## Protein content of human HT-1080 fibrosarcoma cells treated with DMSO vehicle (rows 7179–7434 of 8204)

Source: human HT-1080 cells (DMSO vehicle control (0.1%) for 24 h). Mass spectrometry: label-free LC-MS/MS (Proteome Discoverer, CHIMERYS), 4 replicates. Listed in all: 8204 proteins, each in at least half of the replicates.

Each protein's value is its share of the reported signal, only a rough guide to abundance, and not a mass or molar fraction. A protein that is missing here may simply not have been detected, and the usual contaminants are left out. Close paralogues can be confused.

Radical S-adenosyl methionine domain-containing protein 1, mitochondrial (RSAD1) [Q9HA92]: 1.2 ppm; Cytoplasmic polyadenylation element-binding protein 4 (CPEB4) [Q17RY0]: 1.2 ppm; Polyamine-transporting ATPase 13A2 (ATP13A2) [Q9NQ11]: 1.2 ppm; Carbohydrate sulfotransferase 3 (CHST3) [Q7LGC8]: 1.2 ppm; R3H and coiled-coil domain-containing protein 1 (R3HCC1) [Q9Y3T6]: 1.2 ppm; Epimerase family protein SDR39U1 (SDR39U1) [Q9NRG7]: 1.2 ppm; Desmin (DES) [P17661]: 1.2 ppm; Thiamine pyrophosphokinase 1 (TPK1) [Q9H3S4]: 1.2 ppm; CCR4-NOT transcription complex subunit 6 (CNOT6) [Q9ULM6]: 1.2 ppm; Phosphatidylinositol-3,5-bisphosphate 3-phosphatase MTMR3 (MTMR3) [Q13615]: 1.2 ppm; FHF complex subunit HOOK-interacting protein 2B (FHIP2B) [Q86V87]: 1.2 ppm; Neuronal growth regulator 1 (NEGR1) [Q7Z3B1]: 1.2 ppm; Centrobin (CNTROB) [Q8N137]: 1.2 ppm; DNA helicase MCM8 (MCM8) [Q9UJA3]: 1.2 ppm; Transmembrane protein 200A (TMEM200A) [Q86VY9]: 1.2 ppm; Solute carrier family 12 member 6 (SLC12A6) [Q9UHW9]: 1.2 ppm; Mitochondrial 10-formyltetrahydrofolate dehydrogenase (ALDH1L2) [Q3SY69]: 1.2 ppm; Ephexin-1 (NGEF) [Q8N5V2]: 1.2 ppm, detected in 3 of 4; Large ribosomal subunit protein eL42 (RPL36A) [P83881]: 1.2 ppm; LINE-1 retrotransposable element ORF1 protein (L1RE1) [Q9UN81]: 1.2 ppm; Armadillo repeat-containing X-linked protein 5 (ARMCX5) [Q6P1M9]: 1.2 ppm; Tumor protein p63-regulated gene 1-like protein (TPRG1L) [Q5T0D9]: 1.2 ppm, detected in 3 of 4; Protein N-terminal asparagine amidohydrolase (NTAN1) [Q96AB6]: 1.2 ppm; UDP-N-acetylglucosamine transporter (SLC35A3) [Q9Y2D2]: 1.2 ppm; Striatin-interacting protein 2 (STRIP2) [Q9ULQ0]: 1.2 ppm; Rhotekin (RTKN) [Q9BST9]: 1.2 ppm; Tubulin--tyrosine ligase (TTL) [Q8NG68]: 1.2 ppm; Leucine-rich repeat-containing protein 7 (LRRC7) [Q96NW7]: 1.2 ppm.
Transmembrane protein 94 (TMEM94) [Q12767]: 1.2 ppm; Tectonin beta-propeller repeat-containing protein 2 (TECPR2) [O15040]: 1.2 ppm; Phosphatidylinositol N-acetylglucosaminyltransferase subunit Q (PIGQ) [Q9BRB3]: 1.2 ppm; Jouberin (AHI1) [Q8N157]: 1.2 ppm; Death-associated protein kinase 1 (DAPK1) [P53355]: 1.2 ppm; DDB1- and CUL4-associated factor 5 (DCAF5) [Q96JK2]: 1.2 ppm; Dynein axonemal heavy chain 9 (DNAH9) [Q9NYC9]: 1.2 ppm, detected in 2 of 4; Segment polarity protein dishevelled homolog DVL-3 (DVL3) [Q92997]: 1.2 ppm; G patch domain and ankyrin repeat-containing protein 1 (GPANK1) [O95872]: 1.2 ppm; AP-5 complex subunit zeta-1 (AP5Z1) [O43299]: 1.2 ppm; Cytoplasmic dynein 2 heavy chain 1 (DYNC2H1) [Q8NCM8]: 1.2 ppm; Melanoma-associated antigen D1 (MAGED1) [Q9Y5V3]: 1.2 ppm; O-phosphoseryl-tRNA(Sec) selenium transferase (SEPSECS) [Q9HD40]: 1.2 ppm; UV-stimulated scaffold protein A (UVSSA) [Q2YD98]: 1.2 ppm; CST complex subunit STN1 (STN1) [Q9H668]: 1.1 ppm; Zinc finger protein DPF3 (DPF3) [Q92784]: 1.1 ppm; Pleckstrin homology domain-containing family M member 1 (PLEKHM1) [Q9Y4G2]: 1.1 ppm; Allergin-1 (MILR1) [Q7Z6M3]: 1.1 ppm; Podocalyxin-like protein 2 (PODXL2) [Q9NZ53]: 1.1 ppm, detected in 3 of 4; Phospholipid phosphatase 1 (PLPP1) [O14494]: 1.1 ppm; Arylamine N-acetyltransferase 1 (NAT1) [P18440]: 1.1 ppm; Alpha-ketoglutarate-dependent dioxygenase alkB homolog 4 (ALKBH4) [Q9NXW9]: 1.1 ppm, detected in 3 of 4; Heparan-alpha-glucosaminide N-acetyltransferase (HGSNAT) [Q68CP4]: 1.1 ppm; Homeobox protein Hox-B4 (HOXB4) [P17483]: 1.1 ppm; ELL-associated factor 1 (EAF1) [Q96JC9]: 1.1 ppm; HLA class I histocompatibility antigen, alpha chain F (HLA-F) [P30511]: 1.1 ppm; RING finger protein 37 (UBOX5) [O94941]: 1.1 ppm; Kelch-like protein 4 (KLHL4) [Q9C0H6]: 1.1 ppm.
Mdm2-binding protein (MTBP) [Q96DY7]: 1.1 ppm; Amyloid-beta A4 precursor protein-binding family A member 2 (APBA2) [Q99767]: 1.1 ppm; AMP deaminase 3 (AMPD3) [Q01432]: 1.1 ppm; 7-methylguanosine phosphate-specific 5'-nucleotidase (NT5C3B) [Q969T7]: 1.1 ppm; DnaJ homolog subfamily B member 9 (DNAJB9) [Q9UBS3]: 1.1 ppm; Fanconi anemia group J protein (BRIP1) [Q9BX63]: 1.1 ppm; Cysteine-rich DPF motif domain-containing protein 1 (CDPF1) [Q6NVV7]: 1.1 ppm; Protein WWC2 (WWC2) [Q6AWC2]: 1.1 ppm; Nuclear receptor-interacting protein 1 (NRIP1) [P48552]: 1.1 ppm; Germ cell-less protein-like 1 (GMCL1) [Q96IK5]: 1.1 ppm; Cadherin-related family member 2 (CDHR2) [Q9BYE9]: 1.1 ppm; F-box only protein 9 (FBXO9) [Q9UK97]: 1.1 ppm; WD repeat and FYVE domain-containing protein 2 (WDFY2) [Q96P53]: 1.1 ppm; Arf-GAP with SH3 domain, ANK repeat and PH domain-containing protein 3 (ASAP3) [Q8TDY4]: 1.1 ppm; Protein FAM32A (FAM32A) [Q9Y421]: 1.1 ppm; Histone-lysine N-methyltransferase ASH1L (ASH1L) [Q9NR48]: 1.1 ppm; Nucleoside diphosphate phosphatase ENTPD5 (ENTPD5) [O75356]: 1.1 ppm; E3 ubiquitin-protein ligase E3D (UBE3D) [Q7Z6J8]: 1.1 ppm; 2-oxoadipate dehydrogenase complex component E1 (DHTKD1) [Q96HY7]: 1.1 ppm; WASH complex subunit 2C (WASHC2C) [Q9Y4E1]: 1.1 ppm; Paralemmin-1 (PALM) [O75781]: 1.1 ppm; Zinc finger protein 335 (ZNF335) [Q9H4Z2]: 1.1 ppm; Leukocyte receptor cluster member 1 (LENG1) [Q96BZ8]: 1.1 ppm; Zinc finger protein 770 (ZNF770) [Q6IQ21]: 1.1 ppm; Meckelin (TMEM67) [Q5HYA8]: 1.1 ppm; Caveolae-associated protein 2 (CAVIN2) [O95810]: 1.1 ppm; B-cell CLL/lymphoma 7 protein family member A (BCL7A) [Q4VC05]: 1.1 ppm; Zinc finger protein 618 (ZNF618) [Q5T7W0]: 1.1 ppm.
TRAF3-interacting protein 1 (TRAF3IP1) [Q8TDR0]: 1.1 ppm; Platelet-derived growth factor receptor beta (PDGFRB) [P09619]: 1.1 ppm; Transcription initiation factor TFIID subunit 9B (TAF9B) [Q9HBM6]: 1.1 ppm; Myb-related protein A (MYBL1) [P10243]: 1.1 ppm, detected in 3 of 4; Histone-lysine N-methyltransferase SETD1B (SETD1B) [Q9UPS6]: 1.1 ppm; Protein cordon-bleu (COBL) [O75128]: 1.1 ppm, detected in 3 of 4; Endoplasmic reticulum membrane sensor NFE2L1 (NFE2L1) [Q14494]: 1.1 ppm; Enhancer of polycomb homolog 1 (EPC1) [Q9H2F5]: 1.1 ppm; F-box only protein 42 (FBXO42) [Q6P3S6]: 1.1 ppm; Coiled-coil domain-containing protein 82 (CCDC82) [Q8N4S0]: 1.1 ppm; Protein KHNYN (KHNYN) [O15037]: 1.1 ppm; Protein zer-1 homolog (ZER1) [Q7Z7L7]: 1.1 ppm; Alpha-ketoglutarate-dependent dioxygenase alkB homolog 7, mitochondrial (ALKBH7) [Q9BT30]: 1.1 ppm; Inhibitor of growth protein 5 (ING5) [Q8WYH8]: 1.1 ppm; Mediator of RNA polymerase II transcription subunit 29 (MED29) [Q9NX70]: 1.1 ppm; Zinc finger and BTB domain-containing protein 17 (ZBTB17) [Q13105]: 1.1 ppm; Transmembrane protein 51 (TMEM51) [Q9NW97]: 1.1 ppm; 3-hydroxyanthranilate 3,4-dioxygenase (HAAO) [P46952]: 1.1 ppm; 2-oxoglutarate dehydrogenase-like, mitochondrial (OGDHL) [Q9ULD0]: 1.1 ppm; Thioredoxin-like protein 4B (TXNL4B) [Q9NX01]: 1.1 ppm; Protein FAM107B (FAM107B) [Q9H098]: 1.1 ppm; Forkhead box protein J2 (FOXJ2) [Q9P0K8]: 1.1 ppm; Hamartin (TSC1) [Q92574]: 1.1 ppm; Disco-interacting protein 2 homolog A (DIP2A) [Q14689]: 1.1 ppm; NHS-like protein 3 (NHSL3) [Q9P206]: 1.1 ppm; Cyclin-dependent kinase 2-associated protein 1 (CDK2AP1) [O14519]: 1.1 ppm; Ras association domain-containing protein 7 (RASSF7) [Q02833]: 1.1 ppm; Tetratricopeptide repeat protein 31 (TTC31) [Q49AM3]: 1.1 ppm.
PHD finger protein 1 (PHF1) [O43189]: 1.1 ppm; Galectin-related protein (LGALSL) [Q3ZCW2]: 1.1 ppm; Protein-lysine N-methyltransferase EEF2KMT (EEF2KMT) [Q96G04]: 1.1 ppm; Cytochrome P450 4F2 (CYP4F2) [P78329]: 1 ppm; Bcl-2-like protein 2 (BCL2L2) [Q92843]: 1 ppm; Zinc finger matrin-type protein 5 (ZMAT5) [Q9UDW3]: 1 ppm, detected in 3 of 4; Rho GTPase-activating protein 23 (ARHGAP23) [Q9P227]: 1 ppm; Cell cycle checkpoint control protein RAD9A (RAD9A) [Q99638]: 1 ppm; Protein tyrosine phosphatase type IVA 1 (PTP4A1) [Q93096]: 1 ppm; Centrosomal protein POC5 (POC5) [Q8NA72]: 1 ppm; Ephrin type-B receptor 1 (EPHB1) [P54762]: 1 ppm; Pro-cathepsin H (CTSH) [P09668]: 1 ppm; Uncharacterized protein C1orf122 (C1orf122) [Q6ZSJ8]: 1 ppm, detected in 3 of 4; TRAF-type zinc finger domain-containing protein 1 (TRAFD1) [O14545]: 1 ppm; Tapasin-related protein (TAPBPL) [Q9BX59]: 1 ppm; Melanoma-associated antigen 3 (MAGEA3) [P43357]: 1 ppm; Transgelin (TAGLN) [Q01995]: 1 ppm; RWD domain-containing protein 2B (RWDD2B) [P57060]: 1 ppm; CD320 antigen (CD320) [Q9NPF0]: 1 ppm; Protein furry homolog (FRY) [Q5TBA9]: 1 ppm, detected in 3 of 4; Single-stranded DNA-binding protein 3 (SSBP3) [Q9BWW4]: 1 ppm; Cytochrome P450 4F11 (CYP4F11) [Q9HBI6]: 1 ppm, detected in 3 of 4; Neuron navigator 2 (NAV2) [Q8IVL1]: 1 ppm; Protein SLX4IP (SLX4IP) [Q5VYV7]: 1 ppm; Putative postmeiotic segregation increased 2-like protein 11 (PMS2P11) [Q13670]: 1 ppm; Protein LTO1 homolog (LTO1) [Q8WV07]: 1 ppm; G protein-coupled receptor kinase 6 (GRK6) [P43250]: 1 ppm; Programmed cell death protein 7 (PDCD7) [Q8N8D1]: 1 ppm.
Kelch-like protein 36 (KLHL36) [Q8N4N3]: 1 ppm; N-lysine methyltransferase KMT5A (KMT5A) [Q9NQR1]: 1 ppm; Beta-1,4-galactosyltransferase 6 (B4GALT6) [Q9UBX8]: 1 ppm; Dynein axonemal assembly factor 9 (DNAAF9) [Q5TEA3]: 1 ppm, detected in 3 of 4; Segment polarity protein dishevelled homolog DVL-1 (DVL1) [O14640]: 1 ppm; Transmembrane protein 50A (TMEM50A) [O95807]: 1 ppm; Solute carrier family 25 member 33 (SLC25A33) [Q9BSK2]: 1 ppm; RAD51-associated protein 1 (RAD51AP1) [Q96B01]: 1 ppm; Uncharacterized protein C1orf198 (C1orf198) [Q9H425]: 1 ppm; AN1-type zinc finger protein 3 (ZFAND3) [Q9H8U3]: 1 ppm; CMP-N-acetylneuraminate-beta-galactosamide-alpha-2,3-sialyltransferase 2 (ST3GAL2) [Q16842]: 1 ppm; Histone-lysine N-methyltransferase SUV39H2 (SUV39H2) [Q9H5I1]: 1 ppm; Fibulin-1 (FBLN1) [P23142]: 1 ppm; Vacuolar fusion protein MON1 homolog A (MON1A) [Q86VX9]: 1 ppm; Histone H1t (H1-6) [P22492]: 0.99 ppm; UDP-N-acetylglucosamine transferase subunit ALG14 (ALG14) [Q96F25]: 0.99 ppm, detected in 3 of 4; Neuropilin and tolloid-like protein 2 (NETO2) [Q8NC67]: 0.99 ppm; Lysosomal cobalamin transporter ABCD4 (ABCD4) [O14678]: 0.99 ppm; Pleckstrin homology domain-containing family B member 2 (PLEKHB2) [Q96CS7]: 0.99 ppm, detected in 3 of 4; tRNA-uridine aminocarboxypropyltransferase 2 (DTWD2) [Q8NBA8]: 0.99 ppm; E3 ubiquitin-protein ligase RNF19B (RNF19B) [Q6ZMZ0]: 0.99 ppm; TBC1 domain family member 7 (TBC1D7) [Q9P0N9]: 0.99 ppm; Zinc finger FYVE domain-containing protein 21 (ZFYVE21) [Q9BQ24]: 0.99 ppm; Disco-interacting protein 2 homolog C (DIP2C) [Q9Y2E4]: 0.99 ppm; Carboxylesterase 3 (CES3) [Q6UWW8]: 0.99 ppm; Lysyl oxidase homolog 1 (LOXL1) [Q08397]: 0.99 ppm; Geranylgeranyl pyrophosphate synthase (GGPS1) [O95749]: 0.98 ppm; NADH dehydrogenase [ubiquinone] 1 subunit C1, mitochondrial (NDUFC1) [O43677]: 0.98 ppm.
Alpha/beta hydrolase domain-containing protein 17A (ABHD17A) [Q96GS6]: 0.98 ppm; Succinate dehydrogenase assembly factor 3, mitochondrial (SDHAF3) [Q9NRP4]: 0.98 ppm; Coiled-coil domain-containing protein 186 (CCDC186) [Q7Z3E2]: 0.98 ppm; Carbohydrate sulfotransferase 11 (CHST11) [Q9NPF2]: 0.98 ppm, detected in 3 of 4; Mast/stem cell growth factor receptor Kit (KIT) [P10721]: 0.98 ppm; Regulatory factor X-associated protein (RFXAP) [O00287]: 0.98 ppm; Rho GTPase-activating protein 32 (ARHGAP32) [A7KAX9]: 0.98 ppm; Beta-1,3-galactosyl-O-glycosyl-glycoprotein beta-1,6-N-acetylglucosaminyltransferase (GCNT1) [Q02742]: 0.98 ppm; F-box only protein 2 (FBXO2) [Q9UK22]: 0.98 ppm; NHL repeat-containing protein 3 (NHLRC3) [Q5JS37]: 0.97 ppm; Palmitoyltransferase ZDHHC18 (ZDHHC18) [Q9NUE0]: 0.97 ppm; Differentially expressed in FDCP 8 homolog (DEF8) [Q6ZN54]: 0.97 ppm; Testis development-related protein (TDRP) [Q86YL5]: 0.97 ppm; Transmembrane protein 39B (TMEM39B) [Q9GZU3]: 0.97 ppm; Low-density lipoprotein receptor-related protein 5 (LRP5) [O75197]: 0.97 ppm; tRNA (cytosine(34)-C(5))-methyltransferase, mitochondrial (NSUN3) [Q9H649]: 0.97 ppm; Protein RUFY3 (RUFY3) [Q7L099]: 0.97 ppm; Ataxin-1-like (ATXN1L) [P0C7T5]: 0.97 ppm; 72 kDa type IV collagenase (MMP2) [P08253]: 0.96 ppm; Uncharacterized protein C6orf47 (C6orf47) [O95873]: 0.96 ppm; Ferritin heavy chain (FTH1) [P02794]: 0.96 ppm; Protein N-terminal glutamine amidohydrolase (NTAQ1) [Q96HA8]: 0.96 ppm; Mitotic interactor and substrate of PLK1 (MISP) [Q8IVT2]: 0.96 ppm; CBY1-interacting BAR domain-containing protein 1 (CIBAR1) [A1XBS5]: 0.96 ppm; Acid-sensing ion channel 1 (ASIC1) [P78348]: 0.96 ppm; Guanosine-3',5'-bis(diphosphate) 3'-pyrophosphohydrolase MESH1 (HDDC3) [Q8N4P3]: 0.96 ppm; Zinc finger and BTB domain-containing protein 20 (ZBTB20) [Q9HC78]: 0.96 ppm; Zinc finger protein 771 (ZNF771) [Q7L3S4]: 0.96 ppm.
Ras association domain-containing protein 3 (RASSF3) [Q86WH2]: 0.96 ppm; LYR motif-containing protein 1 (LYRM1) [O43325]: 0.95 ppm; CD9 antigen (CD9) [P21926]: 0.95 ppm; Solute carrier family 2, facilitated glucose transporter member 2 (SLC2A2) [P11168]: 0.95 ppm; Homeobox protein Hox-B8 (HOXB8) [P17481]: 0.95 ppm; Zinc finger protein 629 (ZNF629) [Q9UEG4]: 0.95 ppm; NADPH-dependent diflavin oxidoreductase 1 (NDOR1) [Q9UHB4]: 0.95 ppm; Aldo-keto reductase family 1 member B10 (AKR1B10) [O60218]: 0.95 ppm; Kelch-like protein 8 (KLHL8) [Q9P2G9]: 0.95 ppm; BRD4-interacting chromatin-remodeling complex-associated protein (BICRA) [Q9NZM4]: 0.94 ppm; Tenascin (TNC) [P24821]: 0.94 ppm; Forkhead box protein R2 (FOXR2) [Q6PJQ5]: 0.94 ppm; CUE domain-containing protein 2 (CUEDC2) [Q9H467]: 0.94 ppm; Transmembrane protein 39A (TMEM39A) [Q9NV64]: 0.94 ppm; Chloride channel protein 2 (CLCN2) [P51788]: 0.94 ppm; ER lumen protein-retaining receptor 1 (KDELR1) [P24390]: 0.94 ppm, detected in 3 of 4; Caspase-2 (CASP2) [P42575]: 0.94 ppm; Ephrin-B2 (EFNB2) [P52799]: 0.93 ppm; DNA-directed RNA polymerase III subunit RPC10 (POLR3K) [Q9Y2Y1]: 0.93 ppm; Fanconi anemia core complex-associated protein 100 (FAAP100) [Q0VG06]: 0.93 ppm; Ribosomal protein uL16-like (RPL10L) [Q96L21]: 0.93 ppm; Lysine-specific demethylase 4C (KDM4C) [Q9H3R0]: 0.93 ppm; Transmembrane protein 154 (TMEM154) [Q6P9G4]: 0.93 ppm; Cilia- and flagella-associated protein 410 (CFAP410) [O43822]: 0.93 ppm; Cilia- and flagella-associated protein 97 (CFAP97) [Q9P2B7]: 0.93 ppm, detected in 3 of 4; Partitioning defective 6 homolog beta (PARD6B) [Q9BYG5]: 0.93 ppm; MIT domain-containing protein 1 (MITD1) [Q8WV92]: 0.93 ppm; Mitochondrial amidoxime reducing component 2 (MTARC2) [Q969Z3]: 0.93 ppm.
Myocardin-related transcription factor A (MRTFA) [Q969V6]: 0.93 ppm; RING finger protein 145 (RNF145) [Q96MT1]: 0.92 ppm; Phosphatidylinositol N-acetylglucosaminyltransferase subunit H (PIGH) [Q14442]: 0.92 ppm; Spindlin-2A (SPIN2A) [Q99865]: 0.92 ppm, detected in 3 of 4; Cell division cycle-associated protein 7 (CDCA7) [Q9BWT1]: 0.92 ppm; Zinc finger FYVE domain-containing protein 9 (ZFYVE9) [O95405]: 0.92 ppm; Lysine-specific demethylase 4D (KDM4D) [Q6B0I6]: 0.92 ppm; Immunoglobulin superfamily DCC subclass member 3 (IGDCC3) [Q8IVU1]: 0.92 ppm; Alpha-1-acid glycoprotein 2 (ORM2) [P19652]: 0.91 ppm; Proprotein convertase subtilisin/kexin type 6 (PCSK6) [P29122]: 0.91 ppm; Glutathione hydrolase 1 proenzyme (GGT1) [P19440]: 0.91 ppm; E3 ubiquitin-protein ligase SH3RF1 (SH3RF1) [Q7Z6J0]: 0.91 ppm; Netrin-4 (NTN4) [Q9HB63]: 0.91 ppm; Ligand of Numb protein X 2 (LNX2) [Q8N448]: 0.91 ppm; N6-Methyl-AMP deaminase (MAPDA) [Q6DHV7]: 0.91 ppm; Low-density lipoprotein receptor-related protein 12 (LRP12) [Q9Y561]: 0.9 ppm; Heterogeneous nuclear ribonucleoprotein A1-like 2 (HNRNPA1L2) [Q32P51]: 0.9 ppm; Adenine DNA glycosylase (MUTYH) [Q9UIF7]: 0.9 ppm; Transcription factor TFIIIB component B'' homolog (BDP1) [A6H8Y1]: 0.9 ppm; F-BAR and double SH3 domains protein 2 (FCHSD2) [O94868]: 0.9 ppm, detected in 3 of 4; Probable tRNA (uracil-O(2)-)-methyltransferase (TRMT44) [Q8IYL2]: 0.9 ppm; Protein ABHD13 (ABHD13) [Q7L211]: 0.89 ppm; SH3 and PX domain-containing protein 2B (SH3PXD2B) [A1X283]: 0.89 ppm; Zinc finger CCHC-type and RNA-binding motif-containing protein 1 (ZCRB1) [Q8TBF4]: 0.89 ppm; TBC1 domain family member 8 (TBC1D8) [O95759]: 0.89 ppm; Tumor necrosis factor ligand superfamily member 9 (TNFSF9) [P41273]: 0.89 ppm; Mothers against decapentaplegic homolog 1 (SMAD1) [Q15797]: 0.89 ppm; Syndecan-2 (SDC2) [P34741]: 0.89 ppm.
Glucose 1,6-bisphosphate synthase (PGM2L1) [Q6PCE3]: 0.88 ppm; Hepatocyte nuclear factor 1-alpha (HNF1A) [P20823]: 0.88 ppm, detected in 2 of 4; Kynurenine formamidase (AFMID) [Q63HM1]: 0.88 ppm; Histone deacetylase complex subunit SAP30L (SAP30L) [Q9HAJ7]: 0.88 ppm, detected in 3 of 4.